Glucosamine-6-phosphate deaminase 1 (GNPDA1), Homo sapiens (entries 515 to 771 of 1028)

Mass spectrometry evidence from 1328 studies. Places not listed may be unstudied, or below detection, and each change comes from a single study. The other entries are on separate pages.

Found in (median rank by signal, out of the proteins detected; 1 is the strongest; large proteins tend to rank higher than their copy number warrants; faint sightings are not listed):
  KM12L4a cells: #1700 of 5600 (1 study)
  MDA-MB-468 cells: #1700 of 5600 (5 studies, 1400 to 2000)
  leukemic stem/progenitor cells: #2000 of 7800 (1 study)
  HUVEC-CS cells: #1700 of 5900 (1 study)
  cardiac organoids: #1600 of 5000 (2 studies, 1100 to 2000)
  colon mucosa: #1400 of 3700 (4 studies, 950 to 1800)
  pelvis bone marrow: #1700 of 5500 (1 study)
  ALL-SIL cells: #1300 of 3300 (1 study)
  synovial membrane: #1900 of 7000 (1 study)
  stem cell-derived islets: #1600 of 4700 (1 study)
  HFF-1 cells (Homo sapiens with Human betaherpesvirus 5): #1600 of 5100 (1 study)
  cardiac microtissue: #1300 of 3300 (1 study)
  lymphoma cell lines: #2200 of 9100 (1 study)
  HPB-ALL cells: #1300 of 3200 (1 study)
  cerebellar cortex: #880 of 1500 (1 study)
  muscle-tendon tissue: #1300 of 3000 (1 study)
  liver: #1600 of 4800 (18 studies, middle half 1400 to 2400)
  stem cell-derived cardiomyocyte aggregates: #1400 of 4000 (1 study)
  T cells: #1400 of 3700 (7 studies, 880 to 1900)
  bronchial epithelial cells: #1700 of 5500 (1 study)
  brown adipocytes: #1300 of 3100 (1 study)
  A673 cells: #1800 of 5900 (2 studies, 1100 to 2500)
  MDA-MB-231-LM2 cells: #1700 of 5600 (1 study)
  mammary epithelial and breast cancer cell lines: #1500 of 4300 (1 study)
  PL-21 cells: #1800 of 5700 (1 study)
  KARPAS-45 cells: #1300 of 3400 (1 study)
  HepAD38 cells: #1500 of 4400 (1 study)
  podocytes: #1200 of 2700 (2 studies)
  KYSE-270 cells: #2100 of 8300 (1 study)
  pancreatic tumor stroma: #1000 of 1900 (1 study)
  epidermis of skin equivalent: #1400 of 3700 (1 study)
  KM12 cells: #1700 of 5500 (2 studies, 1300 to 2200)
  gastric cancer cell lines: #2000 of 7500 (1 study)
  Huh7 cells (Homo sapiens with Severe acute respiratory syndrome coronavirus 2): #1800 of 5900 (2 studies, 1100 to 2500)
  intestine: #1100 of 2400 (2 studies, 860 to 1400)
  dermal lymphatic endothelial cells: #1600 of 4600 (1 study)
  colorectal cancer organoids: #1900 of 6200 (3 studies, 920 to 2200)
  fibroblasts (Homo sapiens with Human betaherpesvirus 5): #2000 of 6900 (1 study)
  right atrial appendage: #1500 of 3900 (1 study)
  skin tumor: #1900 of 6500 (1 study)
  skin fibroblasts: #1600 of 4400 (7 studies, 980 to 2500)
  type 1 skeletal muscle fibers: #1000 of 1900 (1 study)
  thrombus: #830 of 1200 (1 study)
  Purkinje cells: #1400 of 3400 (1 study)
  NB4 cells: #1500 of 3800 (1 study)
  DKFZ-BT66 cells: #1800 of 5700 (1 study)
  MV4-11 cells: #1900 of 6300 (6 studies, 1000 to 3100)
  CHLA-266 cells: #1300 of 2700 (1 study)
  22Rv1 cells: #1800 of 5600 (6 studies, 1100 to 3900)
  prostate tumor orthograft (Homo sapiens with Mus musculus): #1300 of 3000 (1 study)
  SGBS preadipocytes: #1200 of 2600 (1 study)
  astrocytes: #1500 of 4000 (3 studies, 870 to 2900)
  SUP-T1 cells: #1300 of 2700 (2 studies, 1200 to 1400)
  myocardium: #1300 of 2800 (1 study)
  mobilized peripheral blood CD34+ cells: #2200 of 8300 (1 study)
  lung tumor: #1700 of 4700 (5 studies, 700 to 2200)
  KGN cells: #1600 of 4100 (3 studies, 990 to 2000)
  mesenchymal stem cells: #1800 of 5400 (2 studies, 1400 to 2200)
  meninges: #1300 of 2800 (2 studies, 1000 to 1600)
  mature monocyte-derived dendritic cells (Homo sapiens with human herpesvirus 2): #1500 of 3800 (1 study)
  VCaP cells: #1900 of 6300 (2 studies, 1500 to 2400)
  fibroblasts (Homo sapiens with Murine respirovirus): #2100 of 7300 (1 study)
  subcutaneous adipose tissue: #1400 of 3100 (4 studies, 770 to 2600)
  H1944 cells: #1300 of 2700 (1 study)
  colon organoids: #1400 of 3300 (3 studies, 1100 to 2200)
  bronchial epithelial cells (Homo sapiens with Severe acute respiratory syndrome-related coronavirus): #1800 of 5400 (1 study)
  olfactory neuroepithelial cells: #1300 of 2900 (1 study)
  urothelial cells: #2100 of 7500 (1 study)
  ocular surface: #990 of 1600 (1 study)
  bone marrow reticulocytes: #1000 of 1700 (1 study)
  exocrine pancreas: #2000 of 6700 (1 study)
  PEER cells: #1400 of 3400 (1 study)
  cancer-associated fibroblasts: #2000 of 6700 (2 studies, 1100 to 3000)
  placenta barrier model: #2100 of 7000 (1 study)
  vertebra bone marrow: #1800 of 5400 (1 study)
  LOUCY cells: #1500 of 3600 (1 study)
  fibroblasts: #2100 of 6800 (5 studies, 960 to 2200)
  WI-38 cells: #1300 of 2500 (1 study)
  breast tumor: #1600 of 4100 (5 studies, 1200 to 2000)
  U1 cells (Homo sapiens with Human immunodeficiency virus 1): #2000 of 6400 (1 study)
  NBL-S cells: #1600 of 3900 (1 study)
  RERF-LC-KJ cells: #1500 of 3300 (1 study)
  SIG-M5 cells: #1900 of 5800 (1 study)
  low-density neutrophils: #1500 of 3200 (1 study)
  iPSC-derived cortical neurons: #1900 of 5500 (2 studies, 1700 to 2100)
  B-ALL cells: #1100 of 1800 (1 study)
  ME-1 cells: #1900 of 5800 (1 study)
  urothelial cells (Homo sapiens with BK polyomavirus): #2200 of 7500 (1 study)
  dental pulp stem cells: #1700 of 4400 (1 study)
  THP-1 cells: #2000 of 5900 (13 studies, middle half 1500 to 2800)
  hTERT RPE-1 cells: #2200 of 7100 (3 studies, 2100 to 2200)
  cholangiocytes: #2200 of 7500 (1 study)
  cytotrophoblast progenitor cells: #1400 of 2900 (1 study)
  prostate cancer cells: #2400 of 8400 (2 studies, 1600 to 3100)
  Huh7 cells: #2200 of 7200 (11 studies, middle half 1400 to 2400)
  LN-18 cells: #1200 of 2300 (1 study)
  CD8+ T cell clones: #1400 of 2800 (1 study)
  BPH1 cells: #1000 of 1600 (1 study)
  LNCaP AI cells: #2200 of 6700 (1 study)
  HFFF-TERT fibroblasts (Homo sapiens with Human betaherpesvirus 5): #2200 of 7000 (2 studies, 2000 to 2400)
  peripheral blood AML blasts: #2000 of 5500 (1 study)
  HFF-1 cells: #1800 of 4700 (4 studies, 830 to 2000)
  H1688 cells: #1200 of 2200 (1 study)
  cultured adipocytes: #2100 of 6000 (1 study)
  JeKo-1 cells: #2000 of 5500 (1 study)
  cortical neurons: #1200 of 2200 (1 study)
  head and neck squamous cell carcinoma tumor: #2600 of 9200 (1 study)
  luminal progenitor cells: #2100 of 5800 (1 study)
  pluripotent stem cell-derived neurons: #1700 of 4100 (1 study)
  soleus muscle: #1900 of 4700 (2 studies, 1300 to 2400)
  P12-ICHIKAWA cells: #1600 of 3300 (1 study)
  amniotic fluid: #1100 of 1800 (1 study)
  esophagus: #1900 of 4600 (4 studies, 760 to 3000)
  NCI-H23 cells: #2100 of 6100 (2 studies, 1900 to 2400)
  pancreatic cancer cell lines: #1600 of 3500 (1 study)
  NCH82 cells: #1400 of 2600 (1 study)
  nasal mucosa: #1800 of 4000 (1 study)
  temporal cortex: #1900 of 4800 (2 studies, 1400 to 2500)
  SW1710 cells: #1400 of 2500 (1 study)
  peripheral blood leukemia cells: #2100 of 5600 (3 studies, 1700 to 2400)
  EGI-1 cells: #2100 of 5800 (1 study)
  activated CD4+ T cells: #1700 of 3400 (1 study)
  placental villi (Homo sapiens with Zika virus): #1600 of 3200 (1 study)
  ABC-1 cells: #1600 of 3300 (1 study)
  bronchoalveolar lavage fluid: #1600 of 3200 (2 studies, 960 to 2300)
  Mono-Mac-6 cells: #2200 of 6000 (1 study)
  MCF7 and T47D cells: #2500 of 7400 (1 study)
  CD34+ hematopoietic stem/progenitor cells: #2400 of 7000 (1 study)
  pancreatic tumor epithelium: #1600 of 3200 (1 study)
  myotubes: #2000 of 4800 (1 study)
  Merkel cell carcinoma xenograft tumor (Homo sapiens with Mus musculus): #3000 of 11000 (1 study)
  pancreatic ductal adenocarcinoma xenograft (Homo sapiens with Mus musculus): #1500 of 2800 (1 study)
  granulosa cells: #1800 of 4000 (4 studies, 1700 to 2300)
  brainstem organoids: #1600 of 3000 (1 study)
  thymus: #1600 of 3100 (1 study)
  LM2 cells: #2500 of 7400 (1 study)
  H9 embryonic stem cells: #2000 of 4600 (1 study)
  JSQ-3 cells: #1700 of 3300 (1 study)
  epidermal keratinocytes: #1500 of 2600 (2 studies, 700 to 2300)
  sperm: #1500 of 2600 (7 studies, 720 to 2700)
  bone marrow leukemic blasts: #1400 of 2200 (1 study)
  B cells: #2100 of 4900 (2 studies, 580 to 3500)
  OV81.2 cells: #2500 of 7200 (1 study)
  liver sinusoidal endothelial cells: #2400 of 6800 (1 study)
  bronchial epithelial cells (Homo sapiens with Severe acute respiratory syndrome coronavirus 2): #2200 of 5400 (1 study)
  colorectal adenoma: #2200 of 5200 (2 studies, 2000 to 2400)
  SK-MEL-239 cells: #2100 of 4700 (1 study)
  ovarian carcinoma: #2000 of 4400 (1 study)
  HGEK-16 gingival keratinocytes (Homo sapiens with Aggregatibacter aphrophilus): #1700 of 3300 (1 study)
  oral squamous cell carcinoma: #2000 of 4600 (1 study)
  SW480 and SW620 cells: #1800 of 3700 (1 study)
  prostate cancer organoids: #2500 of 7100 (1 study)
  trophectoderm stem cells: #1700 of 3000 (1 study)
  alveolar type 2 epithelial cells: #1500 of 2600 (1 study)
  HK-2 cells (Homo sapiens with Severe acute respiratory syndrome coronavirus 2): #2000 of 4300 (1 study)
  sonicate fluid: #1600 of 2700 (1 study)
  SUIT-2 cells: #1500 of 2500 (1 study)
  OCI-Ly1 cells: #2700 of 7900 (1 study)
  urine: #1500 of 2300 (4 studies, 1300 to 1600)
  MUTZ-3 cells: #2000 of 4200 (1 study)
  lymph node: #1400 of 2000 (1 study)
  ileum: #1800 of 3500 (1 study)
  HGEK-16 gingival keratinocytes (Homo sapiens with Aggregatibacter aphrophilus with Aggregatibacter actinomycetemcomitans): #1800 of 3300 (1 study)
  D283 Med cells: #3000 of 9600 (1 study)
  craniopharyngioma: #1900 of 3600 (1 study)
  intrahepatic cholangiocarcinoma cell lines: #1600 of 2700 (1 study)
  neuroepithelial stem cells: #1800 of 3200 (1 study)
  SU-DIPGXIII cells: #1600 of 2600 (1 study)
  QH cells: #1800 of 3500 (1 study)
  SU.86.86 cells: #2800 of 7900 (1 study)
  placental villi: #1800 of 3200 (1 study)
  motor cortex: #1700 of 3000 (1 study)
  colon submucosa/wall: #1700 of 3000 (1 study)
  blood: #1500 of 2200 (2 studies, 600 to 2300)
  MKL-1 cells (Homo sapiens with Merkel cell polyomavirus): #2000 of 3900 (1 study)
  UT-7 cells: #2400 of 5900 (1 study)
  Hep3B2.1-7 cells: #2600 of 6600 (1 study)
  temporal artery: #2000 of 4200 (1 study)
  RMG-1 cells: #1600 of 2500 (1 study)
  HSB-2 cells: #1800 of 3300 (1 study)
  pancreatic neuroendocrine neoplasm: #2700 of 7000 (1 study)
  PANC-1 and stellate cell co-culture: #1500 of 2200 (1 study)
  colon goblet cells: #2600 of 6800 (1 study)
  epidermis: #1600 of 2600 (1 study)
  HEL cells: #2400 of 5500 (1 study)
  foreskin fibroblasts: #1800 of 3000 (3 studies, 700 to 2300)
  JJN-3 cells: #3000 of 8400 (1 study)
  iPSC-derived endothelial cells: #2600 of 6700 (1 study)
  TEX cells: #2700 of 6800 (1 study)
  testis: #2000 of 3900 (2 studies, 1200 to 2900)
  breast cell lines: #1600 of 2300 (1 study)
  HGEK-16 gingival keratinocytes (Homo sapiens with Aggregatibacter actinomycetemcomitans): #1900 of 3300 (1 study)
  AML blasts: #2500 of 5800 (2 studies, 2100 to 3000)
  THP-1 cells (Homo sapiens with Semliki Forest virus): #2300 of 4900 (1 study)
  HGEK-16 gingival keratinocytes: #1900 of 3100 (1 study)
  liver spheroids: #2600 of 5900 (1 study)
  synovial fibroblasts: #2600 of 6000 (1 study)
  exocrine pancreas parenchyma: #1700 of 2500 (1 study)
  HLE-B3 cells: #2300 of 4600 (1 study)
  HepaRG cells: #1600 of 2400 (1 study)
  pancreas: #2300 of 4500 (5 studies, 1500 to 2600)
  HK-2 cells: #2300 of 4600 (2 studies, 1600 to 3000)
  bone marrow: #2100 of 3800 (2 studies, 1300 to 2900)
  diffuse intrinsic pontine glioma cells: #1700 of 2600 (1 study)
  SNU-423 cells: #2800 of 6600 (1 study)
  iPSC-derived cardiac cells: #2800 of 6800 (1 study)
  adipose-derived stem cells: #1900 of 3100 (1 study)
  CD4+ CAR-T cells: #2400 of 5100 (1 study)
  entorhinal cortex: #2400 of 4800 (1 study)
  U937 cells: #2500 of 5400 (6 studies, 1900 to 3800)
  WaGa cells (Homo sapiens with Merkel cell polyomavirus): #2200 of 4200 (1 study)
  nasal epithelium ALI culture: #2300 of 4300 (1 study)
  nasal epithelium ALI culture (Homo sapiens with Severe acute respiratory syndrome coronavirus 2): #2300 of 4300 (1 study)
  BJ fibroblasts: #1700 of 2500 (1 study)
  OCI-AML3 cells: #2300 of 4300 (3 studies, 1900 to 2800)
  glioblastoma primary cells: #2000 of 3200 (1 study)
  bone marrow mesenchymal stromal cells: #2500 of 4800 (2 studies, 1900 to 3000)
  differentiated neurons: #2000 of 3200 (1 study)
  interventricular septum: #2600 of 5400 (1 study)
  iPSC-derived cardioids: #2400 of 4600 (1 study)
  CuFi-5 cells: #2200 of 3700 (1 study)
  ML-2 cells: #2700 of 5800 (1 study)
  SKM-1 cells: #2800 of 6000 (1 study)
  NCI-H929 cells: #3300 of 8500 (1 study)
  transplanted colon organoids: #2500 of 4700 (1 study)
  THP-1 cells (Homo sapiens with Mycobacterium marinum): #2000 of 3100 (1 study)
  KG-1 cells: #2900 of 6000 (1 study)
  HCT-15 cells: #2900 of 5900 (2 studies, 1400 to 4300)
  proximal tubular epithelial cells: #3000 of 6400 (1 study)
  mitral valve: #2000 of 3000 (1 study)
  HFF-1 cells (Homo sapiens with Monkeypox virus): #2100 of 3000 (1 study)
  CA1 region of hippocampus: #2700 of 5300 (1 study)
  Expi293F cells: #2200 of 3400 (1 study)
  BeWo b30 cells: #2400 of 4000 (1 study)
  myoblasts: #2200 of 3400 (1 study)
  HEL92.1.7 cells: #2900 of 5800 (1 study)
  primary hepatocytes: #2800 of 5400 (2 studies, 2500 to 3200)
  tumor: #3100 of 6200 (1 study)
  hepatic stellate cells: #3100 of 6400 (1 study)
  PeTa cells: #2400 of 3700 (1 study)
  1BR3-hTERT cells: #3400 of 7400 (1 study)
  NALM-6 cells: #3500 of 8100 (1 study)
  myoblasts (Homo sapiens with Zika virus): #2300 of 3300 (1 study)
  embryoid bodies: #3400 of 7200 (1 study)
  OCI-AML2 cells: #2900 of 5200 (2 studies)
  MD55A3 cells: #3500 of 7700 (1 study)
  A549 cells (Homo sapiens with Human adenovirus C serotype 5): #3100 of 5600 (1 study)
  metastatic pancreatic ductal adenocarcinoma tumor: #3400 of 7000 (1 study)
  MM6 cells: #3200 of 5900 (1 study)
  bone marrow stromal stem cells: #2500 of 3700 (1 study)
  astrocytes (Homo sapiens with Severe acute respiratory syndrome coronavirus 2): #3100 of 5600 (1 study)
  EBC-1 cells: #3500 of 7100 (1 study)
  acute myeloid leukemia cells: #2800 of 4300 (1 study)
  SET-2 cells: #3300 of 5900 (1 study)
  HEK293T cells (Homo sapiens with Severe acute respiratory syndrome coronavirus 2): #3100 of 5200 (1 study)
  VL-17A cells: #3300 of 6100 (1 study)
  CD8+ CAR-T cells: #3500 of 6400 (1 study)